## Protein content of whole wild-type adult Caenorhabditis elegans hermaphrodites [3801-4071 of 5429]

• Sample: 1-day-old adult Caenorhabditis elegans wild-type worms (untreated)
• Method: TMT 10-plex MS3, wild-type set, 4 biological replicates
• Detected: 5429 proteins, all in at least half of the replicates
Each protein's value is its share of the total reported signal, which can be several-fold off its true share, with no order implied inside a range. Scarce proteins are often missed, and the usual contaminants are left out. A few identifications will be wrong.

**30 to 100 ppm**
• 2O16 (2O16) [G5EC67]
• Activated in Blocked Unfolded protein response (abu-13) [Q20936]
• ACyLtransferase-like (acl-3) [Q23598]
• Acyl-coenzyme A oxidase acox-1.3 (acox-1.3) [O62138]
• 2-amino-3-carboxymuconate-6-semialdehyde decarboxylase (acsd-1) [Q8T8B9]
• Protein argonaute (alg-2) [O16720]
• AdaPtin, Mu/medium chain (Clathrin associated complex) (apm-3) [Q20736]
• ARRestin Domain protein (arrd-13) [O17982]
• Calponin-homology (CH) domain-containing protein (aspm-1) [O17666]
• Arginyl-tRNA--protein transferase 1 (ate-1) [P90914]
• Alpha-actinin, sarcomeric (atn-1) [Q23158]
• AT hook Transcription Factor family (attf-6) [Q9XW25]
• YtxH domain-containing protein (B0205.12) [Q4W4Z5]
• BPTI/Kunitz inhibitor domain-containing protein (B0222.5) [Q17457]
• Uncharacterized protein B0303.14 (B0303.14) [P34263]
• Endoprotease bli-4 (bli-4) [P51559]
• GM2 Activator Protein family member (C05E7.1) [Q9U3R5]
• Matrix-remodeling-associated protein 7 (C05G5.3) [Q17677]
• Major facilitator superfamily (MFS) profile domain-containing protein (C06H5.6) [G5EDA7]
• Uncharacterized protein (C08F8.3) [S6FN37]
• DUF676 domain-containing protein (C09D4.4) [H2KYM6]
• EGF-like domain-containing protein (C09F9.2) [O62055]
• Uncharacterized protein (C13B7.6) [Q95X12]
• Uncharacterized protein (C25A8.2) [Q18144]
• Uncharacterized protein (C25H3.11) [Q9BIA3]
• OBG-type G domain-containing protein (C26E6.12) [Q95QU5]
• DUF4806 domain-containing protein (C28C12.12) [Q95QT5]
• CUB-like domain-containing protein (C32H11.4) [Q9XUH7]
• GM2 Activator Protein family member (C34E7.4) [G5ECE7]
• T20D4.11-like domain-containing protein (C36C5.5) [O16405]
• SAP domain-containing protein (C39E9.12) [Q18546]
• Tyrosine-protein phosphatase domain-containing protein (C43E11.5) [P91147]
• phospholipase A2 (C45B2.6) [Q95YD2]
• Uncharacterized protein C45G9.5 (C45G9.5) [Q09278]
• Uncharacterized protein C48B4.6 (C48B4.6) [P34360]
• Uncharacterized protein (C49A9.5) [O44151]
• C3HC-type domain-containing protein (C49H3.9) [Q9GYR0]
• RRM domain-containing protein (C50B8.1) [Q18724]
• Uncharacterized protein (C50B8.6) [Q7YX43]
• Fibronectin type-III domain-containing protein (C53A5.13) [O62118]
• PDZ Domain containing (C53B4.4) [Q18798]
• Uncharacterized protein (C56C10.11) [Q18889]
• Sodium/potassium-transporting ATPase subunit alpha (catp-4) [G5EFV6]
• Cation-transporting ATPase catp-5 (catp-5) [Q21286]
• Nuclear speckle splicing regulatory protein 1 homolog (ccdc-55) [Q09252]
• Vacuolar fusion protein CCZ1 homolog (ccz-1) [Q9XVL8]
• Cell Division Cycle related (cdc-6) [P91155]
• CaDmium Responsive (cdr-4) [G5EDZ7]
• CaDmium Responsive (cdr-6) [G5EET3]
• CCAAT/enhancer-binding protein homolog 2 (cebp-2) [Q8IG69]
• DeHydrogenases, Short chain (CELE_DC2.5) [Q9UAW2]
• ShKT domain-containing protein (CELE_F01D5.5) [Q9XVA9]
• Non-specific serine/threonine protein kinase (CELE_F02E8.4) [Q19122]
• Uncharacterized protein (CELE_F08F8.9) [Q95ZV9]
• Major facilitator superfamily (MFS) profile domain-containing protein (CELE_F11A5.9) [O17785]
• Cyclopropane-fatty-acyl-phospholipid synthase (CELE_F13D12.9) [K8ERZ6]
• Inosine/uridine-preferring nucleoside hydrolase domain-containing protein (CELE_F13H8.3) [Q19431]
• Elongator complex protein 6 (CELE_F25B4.4) [Q22963]
• S39A8 protein (CELE_F25E5.8) [H2KYV5]
• MPN domain-containing protein (CELE_F25H2.4) [Q93568]
• Ceramide transfer protein (CELE_F25H2.6) [Q93569]
• Copper transport protein (CELE_F27C1.2) [P91284]
• Peptidase C1A papain C-terminal domain-containing protein (CELE_F32H5.1) [P91991]
• Major sperm protein (CELE_F36H12.3) [O76719]
• Uncharacterized protein (CELE_F40G9.5) [C0Z1Y6]
• DOMON domain-containing protein (CELE_F41D9.2) [A8WFM5]
• 1,2-dihydroxy-3-keto-5-methylthiopentene dioxygenase (CELE_F42F12.4) [Q20340]
• Rab5-interacting protein (CELE_F44E7.9) [O16254]
• US6 (CELE_F46C8.3) [Q9GYP5]
• E2F-associated phosphoprotein (CELE_F48E8.2) [Q09395]
• CUB-like domain-containing protein (CELE_F53C11.1) [Q93765]
• G_PROTEIN_RECEP_F1_2 domain-containing protein (CELE_F59F4.3) [Q93840]
• CHK kinase-like domain-containing protein (CELE_H06H21.8) [Q7YXH1]
• CX domain-containing protein (CELE_H06I04.6) [C7GIK1]
• FCH domain-containing protein (CELE_K02C4.5) [Q8I4H7]
• Large ribosomal subunit protein mL64 (CELE_K07A1.10) [P90915]
• Leydig cell tumor 10 kDa protein homolog (CELE_K07F5.15) [I7J4C6]
• BPTI/Kunitz inhibitor domain-containing protein (CELE_K10D3.4) [Q21418]
• BPTI/Kunitz inhibitor domain-containing protein (CELE_K11D12.7) [O44622]
• Protein sleepless (CELE_K11H12.7) [P91372]
• Growth hormone-inducible transmembrane protein (CELE_K11H12.8) [P91373]
• K Homology domain-containing protein (CELE_M01A10.1) [P91393]
• Pyroglutamyl-peptidase 1 (CELE_M04C9.3) [P90933]
• T-complex protein 11-like protein 1 (CELE_M05D6.2) [G5ECL1]
• Prominin-like protein (CELE_M28.9) [Q21571]
• Protein asunder (CELE_R02D3.4) [O44500]
• F-box associated domain-containing protein (CELE_R03H10.1) [Q9GYL7]
• Uncharacterized protein (CELE_R04D3.3) [Q21713]
• CCDC22 N-terminal domain-containing protein (CELE_R08E3.3) [Q7JP60]
• DZF domain-containing protein (CELE_R11H6.5) [O62349]
• Secreted protein (CELE_T02E9.5) [Q9U382]
• DUF148 domain-containing protein (CELE_T04G9.7) [Q9TXQ6]
• RUN domain-containing protein (CELE_T10B10.3) [Q22368]
• DUF4210 domain-containing protein (CELE_T13F2.6) [Q94049]
• Uncharacterized protein (CELE_T25B2.2) [H2KZ74]
• UPF0235 protein (CELE_W01A8.2) [Q09EE9]
• Dynein heavy chain 7, axonemal (CELE_W05H9.2) [Q23178]
• N-acetylgalactosaminide beta-1,3-galactosyltransferase (CELE_W09D10.5) [O18184]
• Purple acid phosphatase (CELE_Y105C5B.15) [Q9U309]
• DUF4440 domain-containing protein (CELE_Y105C5B.5) [Q9U315]
• Beta-glucuronidase (CELE_Y105E8B.9) [Q95Q32]
• DNA repair and recombination protein RAD54-like (CELE_Y116A8C.13) [Q9U2S8]
• NAD kinase 2, mitochondrial (CELE_Y17G7B.10) [Q9XXI5]
• Phospholipid/glycerol acyltransferase domain-containing protein (CELE_Y38C1AA.1) [H2KZW7]
• Iron-sulfur cluster assembly 1 homolog, mitochondrial (CELE_Y39B6A.3) [A5HWB2]
• TPR-like protein (CELE_Y41D4B.4) [Q8WSN7]
• Glycine Rich Secreted Protein (CELE_Y41E3.8) [O62437]
• rRNA methyltransferase 1, mitochondrial (CELE_Y45F3A.9) [Q9XWY8]
• Uncharacterized protein (CELE_Y47D3A.20) [Q7YXC5]
• S-formylglutathione hydrolase (CELE_Y48G10A.1) [G5EF86]
• BPTI/Kunitz inhibitor domain-containing protein (CELE_Y49G5A.1) [Q9UAZ2]
• Uncharacterized protein (CELE_Y4C6A.4) [Q8MXU0]
• PAW domain-containing protein (CELE_Y50D4B.4) [A0A0K3ASH9]
• RING-type E3 ubiquitin transferase (CELE_Y54E10BR.3) [Q9N3D1]
• Mitochondrial genome maintenance exonuclease 1 (CELE_Y54F10AR.2) [Q9N3C2]
• Copper transport protein (CELE_Y58A7A.1) [D6RYD3]
• K Homology domain-containing protein (CELE_Y69A2AR.32) [H2L0S1]
• Ras-related protein Rab-18 (CELE_Y71H2AM.12) [Q9BL44]
• ACB domain-containing protein (CELE_Y71H2B.1) [Q9N4E7]
• General transcription factor IIH subunit 4 (CELE_Y73F8A.24) [K8F7X5]
• Methylmalonic aciduria and homocystinuria type D homolog, mitochondrial (CELE_Y76A2B.5) [Q9XWC9]
• 63 kDa sperm flagellar membrane protein (CELE_ZC247.1) [G5EBP5]
• Carboxylesterase type B domain-containing protein (CELE_ZC376.2) [Q23273]
• INTegrator complex Subunit homolog (CELE_ZC376.6) [E5QCH1]
• Protein F37C4.5 (CELE_ZK1055.6) [H2KZM0]
• E3 SUMO-protein ligase NSE2 (CELE_ZK1248.11) [Q23420]
• YitH/HolE acetyltransferase (GNAT) domain-containing protein (CELE_ZK228.3) [O46009]
• CXXC-type zinc finger protein 1 (cfp-1) [Q9XUE7]
• Chitin synthase chs-1 (chs-1) [G5ECD6]
• C-type LECtin (clec-10) [O16660]
• C-type LECtin (clec-223) [O17562]
• C-type LECtin (clec-71) [Q9N3W9]
• Chloride channel protein (clh-1) [Q22833]
• Chloride channel protein (clh-6) [G5EC75]
• Protein CLASP-1 (cls-1) [Q95YF0]
• Calcium/calmodulin-dependent protein kinase type 1 (cmk-1) [Q9TXJ0]
• Protein cmt-1 (cmt-1) [O01975]
• COLlagen (col-139) [Q20282]
• CARMIL (Capping, ARp2/3, Myosin I Linker protein) homolog (crml-1) [Q21301]
• Cdc-42 Related Protein (crp-1) [O62422]
• Alpha-catulin (ctn-1) [G8JYB2]
• CYclin H (cyh-1) [Q9N4U0]
• CYtoKinesis defect (cyk-4) [Q9XUS9]
• Aspartyl(D) Amino-acyl tRNA Synthetase (dars-2) [P90831]
• WASH complex subunit homolog 3 (ddl-1) [O01901]
• Palmitoyltransferase (dhhc-3) [Q95X59]
• ECT2 (Mammalian Rho GEF) homolog (ect-2) [Q9U364]
• Eukaryotic elongation factor 2 kinase (efk-1) [O01991]
• E2F-like (Mammalian transcription factor) (efl-1) [G5EF11]
• Endo-b-N-acetylGlucosaminidase (eng-1) [Q8TA65]
• Endoplasmic Reticulum Oxidase (ero-1) [B7FAS8]
• Chloride intracellular channel exl-1 (exl-1) [O45405]
• EXOSome (Multiexonuclease complex) component (exos-8) [Q95QG7]
• Uncharacterized protein F10E9.5 (F10E9.5) [P34399]
• Calcium load-activated calcium channel homolog (F22B5.10) [Q19714]
• Uncharacterized protein F26A3.7 (F26A3.7) [Q93591]
• CRAL-TRIO domain-containing protein F28H7.8 (F28H7.8) [Q19895]
• Protein F29A7.6 (F29A7.6) [O16207]
• Oxaloacetate tautomerase fahd-1, mitochondrial (fahd-1) [P34673]
• Flavin-containing monooxygenase (fmo-1) [G5EDP6]
• Alpha-(1,3)-fucosyltransferase fut-1 (fut-1) [G5EDR5]
• Gamma Butyrobetaine Hydroxylase (gbh-2) [Q21526]
• Gut esterase 1 (ges-1) [Q04457]
• GTP cyclohydrolase I Feedback Regulatory Protein homolog (gfrp-1) [D6RYD9]
• C3H1-type domain-containing protein (gla-3) [O02289]
• Glyoxalase 1 (glod-4) [Q09253]
• G Protein, Alpha subunit (gpa-17) [Q9N4F4]
• Glycine Rich Secreted Protein (grsp-2) [H2FLG9]
• Glycogenin-1 (gyg-1) [H2KYQ5]
• HEXosaminidase (hex-3) [G5EDG9]
• Major sperm protein (hpo-28) [Q10956]
• Him-Three Paralog (htp-2) [Q95XC8]
• Isopentenyl-diphosphate isomerase (idi-1) [G5EFQ1]
• Immunoglobulin domain and leucine-rich repeat-containing protein 2 (iglr-2) [P34595]
• IntraMembrane Protease (IMPAS) family (imp-3) [A0A0K3AUD2]
• Protein KINase (kin-4) [H9G328]
• Kinesin-like protein (klp-4) [Q8MQ20]
• Protein lin-15B (lin-15B) [Q27395]
• Retinoblastoma-like protein homolog lin-35 (lin-35) [G5EDT1]
• Uncharacterized protein (lin-37) [Q23482]
• Protein lin-9 (lin-9) [P30630]
• Lipase lipl-5 (lipl-5) [O61866]
• Repressor of RNA polymerase III transcription MAF1 (mafr-1) [Q9TZN2]
• MAGI (Membrane Associated Guanylate kinase Inverted) homolog (magi-1) [C1P633]
• Maternal uncoordinated protein 2 (mau-2) [O17581]
• Mediator of RNA polymerase II transcription subunit 1.2 (mdt-1.2) [O02042]
• Mediator of RNA polymerase II transcription subunit 15 (mdt-15) [Q21955]
• Mediator of RNA polymerase II transcription subunit 17 (mdt-17) [Q9NAL4]
• Mediator of RNA polymerase II transcription subunit 4 (mdt-4) [Q23523]
• Mitochondrial scaffolding protein 1 (mics-1) [Q22638]
• Messenger RNA-binding inhibitor of apoptosis 1 (mina-1) [Q93367]
• ANK_REP_REGION domain-containing protein (mlt-2) [Q17583]
• Mitogen-activated protein kinase mpk-1 (mpk-1) [P39745]
• ABC-type glutathione-S-conjugate transporter (mrp-1) [Q3S1M2]
• Large ribosomal subunit protein uL11m (mrpl-11) [P34264]
• Large ribosomal subunit protein bL19m (mrpl-19) [Q95Y83]
• Mitochondrial Ribosomal Protein, Large (mrpl-4) [O17005]
• Small ribosomal subunit protein uS14m (mrps-14) [P49391]
• Mitochondrial Ribosomal Protein, Small (mrps-18b) [Q22470]
• Metaxin-1 homolog (mtx-1) [O45503]
• Zinc metalloproteinase nas-9 (nas-9) [P91137]
• NADH Ubiquinone oxidoreductase Fe-S protein (nduf-2.2) [Q22800]
• Serine/threonine-protein kinase nekl-3 (nekl-3) [G5EFM9]
• Nucleoporin SEH1 (npp-18) [O45933]
• Neuronal SYmmetry (nsy-4) [Q9N419]
• NUMb related (num-1) [B5BM46]
• Ubiquitin thioesterase otubain-like (otub-1) [Q9XVR6]
• Probable cytosolic Fe-S cluster assembly factor oxy-4 (oxy-4) [Q9N392]
• PHd Finger family (phf-14) [Q9GRZ5]
• PON (Paraoxonase) and MEC-6 Like (poml-3) [B1V898]
• Piwi-like protein (ppw-1) [H2KYV9]
• Protein qua-1 (qua-1) [G5EC21]
• RAB family (rab-21) [Q22045]
• GTP binding protein (ras-1) [G5EBK8]
• RFC (DNA replication factor) family (rfc-2) [O44175]
• Synaptosomal-associated protein (ric-4) [O62414]
• Regulation of longevity by E3 ubiquitin-protein ligase (rle-1) [O45962]
• RNA Polymerase II (B) subunit (rpb-4) [O02092]
• Regulator of spindle assembly protein 2 (rsa-2) [G5EFV3]
• Suppressor of activated egl-4 protein 1 (saeg-1) [Q20733]
• Spindle assembly abnormal protein 6 (sas-6) [O62479]
• Spindle assembly abnormal protein 7 (sas-7) [G5EBL8]
• Sterol regulatory element binding protein sbp-1 (sbp-1) [Q9XX00]
• Calcium-transporting ATPase (sca-1) [G5EEK8]
• Histone-lysine N-methyltransferase set-26 (set-26) [Q9U263]
• SET (Trithorax/polycomb) domain containing (set-29) [Q9BPP1]
• Tyrosine-protein kinase sid-3 (sid-3) [Q10925]
• SNF chromatin remodeling Complex component (snfc-5) [Q21831]
• SNAPIN protein homolog (snpn-1) [O44445]
• Small Nuclear RibonucleoProtein homolog (snrp-40.2) [O02097]
• Suppressor of Pal-1 (sop-3) [A0A078BPF6]
• Nematode cuticle collagen N-terminal domain-containing protein (sqt-2) [O17209]
• SQuashed Vulva (sqv-1) [G5EF65]
• Synaptonemal complex protein SYP-1 (syp-1) [G5EGS8]
• Biogenesis of lysosome-related organelles complex 1 subunit 1 (syp-2) [O76388]
• Synaptonemal complex protein 4 (syp-4) [Q9N5K3]
• t-SNARE coiled-coil homology domain-containing protein (syx-17) [O62387]
• Suppressor of ZYg-1 (szy-2) [Q9N537]
• Uncharacterized protein T28D9.1 (T28D9.1) [Q10020]
• Transcription initiation factor TFIID subunit 1 (taf-1) [G5EGM3]
• Putative metalloproteinase inhibitor tag-225 (tag-225) [Q21265]
• Transmembrane protein (tag-280) [Q9U3J2]
• RNA polymerase II-associated factor 1 homolog (tag-343) [Q9TZM9]
• Putative protein tag-76 (tag-76) [P34681]
• Tubulin alpha chain (tba-1) [H2L2E8]
• TBC (Tre-2/Bub2/Cdc16) domain family (tbc-2) [Q23419]
• TuBulin folding Cofactor C homolog (tbcc-1) [Q3V5J2]
• Transcription elongation factor B polypeptide 3 (tceb-3) [Q09413]
• Probable mitochondrial import inner membrane translocase subunit tim-17B.1 (timm-17B.1) [O44477]
• Transducer of Cdc42-dependent actin assembly protein 2 homolog (toca-2) [Q9XUS7]
• Twenty One u-rna (21U-RNA) biogenesis Fouled Up (tofu-5) [Q23096]
• Trehalase (tre-2) [Q9GYK9]
• Probable glutathione reductase 2 (trxr-2) [P30635]
• TransThyretin-Related family domain (ttr-18) [Q17473]
• Cytoplasmic tRNA 2-thiolation protein 2 (tut-2) [Q19906]
• UDP-GlucuronosylTransferase (ugt-31) [Q86S61]
• UDP-glucuronosyltransferase (ugt-5) [Q23336]
• Uterine Lumin Expressed/locailized (ule-1) [O01780]
• UPF0375 protein ule-4 (ule-4) [O62053]
• Ubiquitin carboxyl-terminal hydrolase usp-48 (usp-48) [G5ECC7]
• Vacuolar protein sorting-associated protein 11 homolog (vps-11) [Q09600]
• Vacuolar protein sorting-associated protein 29 (vps-29) [Q86D99]
• Vacuolar protein sorting-associated protein 52 homolog (vps-52) [G5EFV8]
• WAVE (Actin cytoskeleton modulator) homolog (wve-1) [Q9XVK6]
• Probable RNA methyltransferase Y17G7B.18 (Y17G7B.18) [Q9U2R0]
• Tyrosine--tRNA ligase (yars-2) [H2KZL6]
• Zinc finger protein zfp-1 (zfp-1) [P34447]
• Zinc finger G-PAtch domain-containing protein homolog (zgpa-1) [Q18418]
• Patatin-like phospholipase domain-containing protein ZK370.4 (ZK370.4) [Q02331]
• Zinc MetalloProtease (zmp-4) [Q23227]
• Zyxin (zyx-1) [Q9U3F4]